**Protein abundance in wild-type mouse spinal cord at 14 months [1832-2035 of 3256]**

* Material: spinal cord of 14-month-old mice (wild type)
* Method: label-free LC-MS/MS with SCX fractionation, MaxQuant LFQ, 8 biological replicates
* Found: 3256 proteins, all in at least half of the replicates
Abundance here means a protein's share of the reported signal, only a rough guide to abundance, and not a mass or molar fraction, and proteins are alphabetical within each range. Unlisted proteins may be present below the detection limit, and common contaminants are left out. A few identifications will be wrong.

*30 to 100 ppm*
Gene,Protein id,Protein
Abi2,P62484,Abl interactor 2
Acadsb,Q9DBL1,"Short/branched chain specific acyl-CoA dehydrogenase, mitochondrial"
Agk,Q9ESW4,"Acylglycerol kinase, mitochondrial"
Agpat5,Q9D1E8,1-acyl-sn-glycerol-3-phosphate acyltransferase epsilon
Alad,P10518,Delta-aminolevulinic acid dehydratase
Aldh3b1,Q80VQ0,Aldehyde dehydrogenase family 3 member B1
Amer2,A0A0R4J030,APC membrane recruitment protein 2
Anp32b,Q9EST5,Acidic leucine-rich nuclear phosphoprotein 32 family member B
Ap3m2,Q8R2R9,AP-3 complex subunit mu-2
Apba1,B2RUJ5,Amyloid-beta A4 precursor protein-binding family A member 1
Apmap,Q9D7N9,Adipocyte plasma membrane-associated protein
Arhgap44,Q5SSM3,Rho GTPase-activating protein 44
Arhgdib,Q61599,Rho GDP-dissociation inhibitor 2
Arl6ip5,Q8R5J9,PRA1 family protein 3
Atcay,Q8BHE3,Caytaxin
Atp5if1,O35143,"ATPase inhibitor, mitochondrial"
Bag5,Q8CI32,BAG family molecular chaperone regulator 5
Bag6,Q9Z1R2,Large proline-rich protein BAG6
Bub3,Q9WVA3,Mitotic checkpoint protein BUB3
Cbr4,Q91VT4,3-oxoacyl-[acyl-carrier-protein] reductase
Ccdc47,Q9D024,PAT complex subunit CCDC47
Cdc42bpa,Q3UU96,Serine/threonine-protein kinase MRCK alpha
Cdh2,P15116,Cadherin-2
Clip1,Q922J3,CAP-Gly domain-containing linker protein 1
Clpb,Q60649,Mitochondrial disaggregase
Cmbl,Q8R1G2,Carboxymethylenebutenolidase homolog
Cops5,O35864,COP9 signalosome complex subunit 5
Crat,P47934,Carnitine O-acetyltransferase
Cryzl2,Q3UNZ8,Quinone oxidoreductase-like protein 2
Csnk2a2,O54833,Casein kinase II subunit alpha'
Cul1,Q9WTX6,Cullin-1
Cul2,Q9D4H8,Cullin-2
Cul3,Q9JLV5,Cullin-3
Cul5,Q9D5V5,Cullin-5
Cyb5a,P56395,Cytochrome b5
Cyb5r1,Q9DB73,NADH-cytochrome b5 reductase 1
Dcn,P28654,Decorin
Ddc,O88533,Aromatic-L-amino-acid decarboxylase
Ddi2,A2ADY9,Protein DDI1 homolog 2
Ddx39b,Q9Z1N5,Spliceosome RNA helicase Ddx39b
Dhrs4,Q99LB2,Dehydrogenase/reductase SDR family member 4
Dip2a,D3Z7D3,Disco interacting protein 2 homolog A
Dlgap4,B1AZP2,Disks large-associated protein 4
Dnaja4,Q9JMC3,DnaJ homolog subfamily A member 4
Dnajb11,Q99KV1,DnaJ homolog subfamily B member 11
Dock9,Q8BIK4,Dedicator of cytokinesis protein 9
Edf1,Q9JMG1,Endothelial differentiation-related factor 1
Eif3c,Q8R1B4,Eukaryotic translation initiation factor 3 subunit C
Eif4a3,Q91VC3,Eukaryotic initiation factor 4A-III
Eif6,O55135,Eukaryotic translation initiation factor 6
Elavl3,Q60900,ELAV-like protein 3
Elavl4,Q61701,ELAV-like protein 4
Emc2,Q9CRD2,ER membrane protein complex subunit 2
Enoph1,Q8BGB7,Enolase-phosphatase E1
Exoc4,O35382,Exocyst complex component 4
Fahd1,Q8R0F8,"Oxaloacetate tautomerase FAHD1, mitochondrial"
Fam114a2,Q8VE88,Protein FAM114A2
Fkbp1b,Q9Z2I2,Peptidyl-prolyl cis-trans isomerase FKBP1B
Flnb,Q80X90,Filamin-B
Fn3k,Q9ER35,Fructosamine-3-kinase
Gaa,P70699,Lysosomal alpha-glucosidase
Gclc,P97494,Glutamate--cysteine ligase catalytic subunit
Gclm,O09172,Glutamate--cysteine ligase regulatory subunit
Gdpd1,Q9CRY7,Lysophospholipase D GDPD1
Gipc1,Q9Z0G0,PDZ domain-containing protein GIPC1
Glra1,Q64018,Glycine receptor subunit alpha-1
Gmppb,Q8BTZ7,Mannose-1-phosphate guanylyltransferase catalytic subunit beta
Gnl1,P36916,Guanine nucleotide-binding protein-like 1
Gnpda1,O88958,Glucosamine-6-phosphate deaminase 1
Gnpda2,Q9CRC9,Glucosamine-6-phosphate deaminase 2
Gprin1,Q3UNH4,G protein-regulated inducer of neurite outgrowth 1
Gripap1,A2AEW8,GRIP1 associated protein 1
Grpel1,Q99LP6,"GrpE protein homolog 1, mitochondrial"
Habp4,Q9JKS5,Intracellular hyaluronan-binding protein 4
Hap1,O35668,Huntingtin-associated protein 1
Hcfc1,Q61191,Host cell factor 1
Hcn1,O88704,Potassium/sodium hyperpolarization-activated cyclic nucleotide-gated channel 1
Hnrnpab,Q99020,Heterogeneous nuclear ribonucleoprotein A/B
Hnrnph2,P70333,Heterogeneous nuclear ribonucleoprotein H2
Hook3,Q8BUK6,Protein Hook homolog 3
Hspa1l,P16627,Heat shock 70 kDa protein 1-like
Hycc2,Q8C729,Hyccin 2
Ighg2a/Ighg,P01865,Immunoglobulin heavy constant gamma 2A
Isoc1,Q91V64,Isochorismatase domain-containing protein 1
Ist1,Q9CX00,IST1 homolog
Itih4,A0A2K6EDJ7,"Inter alpha-trypsin inhibitor, heavy chain 4"
Kif5a,P33175,Kinesin heavy chain isoform 5A
Kndc1,Q0KK55,Kinase non-catalytic C-lobe domain-containing protein 1
Lama2,Q60675,Laminin subunit alpha-2
Lamb1,P02469,Laminin subunit beta-1
Larp1,Q6ZQ58,La-related protein 1
Lin7a,Q8JZS0,Protein lin-7 homolog A
Lrp1,Q91ZX7,Prolow-density lipoprotein receptor-related protein 1
Lrrfip1,E9Q9T1,Leucine rich repeat (in FLII) interacting protein 1
Lrsam1,Q80ZI6,E3 ubiquitin-protein ligase LRSAM1
Map2k6,P70236,Dual specificity mitogen-activated protein kinase kinase 6
Mblac2,Q8BL86,Acyl-coenzyme A thioesterase MBLAC2
Mcu,Q3UMR5,"Calcium uniporter protein, mitochondrial"
Mfn2,Q80U63,Mitofusin-2
Mical3,Q8CJ19,[F-actin]-monooxygenase MICAL3
Micu1,Q8VCX5,"Calcium uptake protein 1, mitochondrial"
Mvp,Q9EQK5,Major vault protein
Nbea,Q9EPN1,Neurobeachin
Nckipsd,Q9ESJ4,NCK-interacting protein with SH3 domain
Necab2,Q91ZP9,N-terminal EF-hand calcium-binding protein 2
Nedd4l,Q8CFI0,E3 ubiquitin-protein ligase NEDD4-like
Nif3l1,Q9EQ80,NIF3-like protein 1
Nlgn2,Q69ZK9,Neuroligin-2
Nploc4,P60670,Nuclear protein localization protein 4 homolog
Nrbp1,Q99J45,Nuclear receptor-binding protein
Nudcd2,Q9CQ48,NudC domain-containing protein 2
Nudt21,Q9CQF3,Cleavage and polyadenylation specificity factor subunit 5
Nudt5,Q9JKX6,ADP-sugar pyrophosphatase
Oga,Q9EQQ9,Protein O-GlcNAcase
Osbp,Q3B7Z2,Oxysterol-binding protein 1
Otud7b,B2RUR8,OTU domain-containing protein 7B
Oxsr1,Q6P9R2,Serine/threonine-protein kinase OSR1
Pck2,Q8BH04,"Phosphoenolpyruvate carboxykinase [GTP], mitochondrial"
Pdk2,Q9JK42,"[Pyruvate dehydrogenase (acetyl-transferring)] kinase isozyme 2, mitochondrial"
Pex19,Q8VCI5,Peroxisomal biogenesis factor 19
Pfdn4,E9Q6U4,Prefoldin subunit 4
Phyhip,Q8K0S0,Phytanoyl-CoA hydroxylase-interacting protein
Pitpnm1,O35954,Membrane-associated phosphatidylinositol transfer protein 1
Plcb3,P51432,"1-phosphatidylinositol 4,5-bisphosphate phosphodiesterase beta-3"
Plcb4,Q91UZ1,Phosphoinositide phospholipase C
Plcd1,Q8R3B1,"1-phosphatidylinositol 4,5-bisphosphate phosphodiesterase delta-1"
Plxnb1,Q8CJH3,Plexin-B1
Pmm1,O35621,Phosphomannomutase 1
Pmm2,Q9Z2M7,Phosphomannomutase 2
Pnpla6,Q3TRM4,Patatin-like phospholipase domain-containing protein 6
Ppp1r12a,Q9DBR7,Protein phosphatase 1 regulatory subunit 12A
Ppp6r1,Q7TSI3,Serine/threonine-protein phosphatase 6 regulatory subunit 1
Prpsap1,Q9D0M1,Phosphoribosyl pyrophosphate synthase-associated protein 1
Prpsap2,Q8R574,Phosphoribosyl pyrophosphate synthase-associated protein 2
Prrc2a,Q7TSC1,Protein PRRC2A
Prrc2c,Q3TLH4,Protein PRRC2C
Psmd8,Q9CX56,26S proteasome non-ATPase regulatory subunit 8
Psme1,P97371,Proteasome activator complex subunit 1
Ptgr3,Q8BGC4,Prostaglandin reductase-3
Ptprn2,P80560,Receptor-type tyrosine-protein phosphatase N2
Pycr3,Q9DCC4,Pyrroline-5-carboxylate reductase 3
Pym1,Q8CHP5,Partner of Y14 and mago
Rabep1,O35551,Rab GTPase-binding effector protein 1
Rabggta,Q9JHK4,Geranylgeranyl transferase type-2 subunit alpha
Rogdi,Q3TDK6,Protein rogdi homolog
Rpl36,P47964,Large ribosomal subunit protein eL36
Ruvbl1,P60122,RuvB-like 1
Ruvbl2,Q9WTM5,RuvB-like 2
S100a16,Q9D708,Protein S100-A16
Scfd1,Q8BRF7,Sec1 family domain-containing protein 1
Sco1,Q5SUC9,"Protein SCO1 homolog, mitochondrial"
Sec24c,A0A286YDI8,"SEC24 homolog C, COPII coat complex component"
Serpinf2,Q61247,Alpha-2-antiplasmin
Serpinh1,P19324,Serpin H1
Setd7,Q8VHL1,Histone-lysine N-methyltransferase SETD7
Sf3b1,Q99NB9,Splicing factor 3B subunit 1
Sf3b3,Q921M3,Splicing factor 3B subunit 3
Sh3gl3,Q62421,Endophilin-A3
Sik3,Q6P4S6,Serine/threonine-protein kinase SIK3
Slc20a2,Q80UP8,Sodium-dependent phosphate transporter 2
Slc27a1,Q60714,Long-chain fatty acid transport protein 1
Slc27a4,Q91VE0,Long-chain fatty acid transport protein 4
Smap1,Q91VZ6,Stromal membrane-associated protein 1
Snx12,O70493,Sorting nexin-12
Srsf1,Q6PDM2,Serine/arginine-rich splicing factor 1
Stx1a,O35526,Syntaxin-1A
Stxbp3,Q60770,Syntaxin-binding protein 3
Syncrip,Q7TMK9,Heterogeneous nuclear ribonucleoprotein Q
Synj2bp,Q9D6K5,Synaptojanin-2-binding protein
Syt3,O35681,Synaptotagmin-3
Syt7,Q9R0N7,Synaptotagmin-7
Tbcd,Q8BYA0,Tubulin-specific chaperone D
Tfrc,Q62351,Transferrin receptor protein 1
Them4,Q3UUI3,Acyl-coenzyme A thioesterase THEM4
Timm50,Q9D880,Mitochondrial import inner membrane translocase subunit TIM50
Tmcc2,Q80W04,Transmembrane and coiled-coil domains protein 2
Tomm22,Q9CPQ3,Mitochondrial import receptor subunit TOM22 homolog
Tor1aip1,Q921T2,Torsin-1A-interacting protein 1
Tpm2,P58774,Tropomyosin beta chain
Tpmt,O55060,Thiopurine S-methyltransferase
Trim3,Q9R1R2,Tripartite motif-containing protein 3
Tsnax,Q9QZE7,Translin-associated protein X
Twf2,Q9Z0P5,Twinfilin-2
Txndc12,Q9CQU0,Thioredoxin domain-containing protein 12
U2af2,P26369,Splicing factor U2AF 65 kDa subunit
Uap1l1,Q3TW96,UDP-N-acetylhexosamine pyrophosphorylase-like protein 1
Uba6,Q8C7R4,Ubiquitin-like modifier-activating enzyme 6
Ubap2l,Q80X50,Ubiquitin-associated protein 2-like
Ube3c,Q80U95,Ubiquitin-protein ligase E3C
Ufc1,Q9CR09,Ubiquitin-fold modifier-conjugating enzyme 1
Ufd1,P70362,Ubiquitin recognition factor in ER-associated degradation protein 1
Uqcc2,Q9CQY6,Ubiquinol-cytochrome c reductase complex assembly factor 2
Vamp3,P63024,Vesicle-associated membrane protein 3
Vps13c,Q8BX70,Intermembrane lipid transfer protein VPS13C
Vps26a,P40336,Vacuolar protein sorting-associated protein 26A
Vps26b,Q8C0E2,Vacuolar protein sorting-associated protein 26B
Vps33b,P59016,Vacuolar protein sorting-associated protein 33B
Vps45,P97390,Vacuolar protein sorting-associated protein 45
Vps52,Q8C754,Vacuolar protein sorting-associated protein 52 homolog
Vwa8,Q8CC88,von Willebrand factor A domain-containing protein 8
Washc1,Q8VDD8,WASH complex subunit 1
Wdr48,Q8BH57,WD repeat-containing protein 48
Xpo1,Q6P5F9,Exportin-1
Ybx1,P62960,Y-box-binding protein 1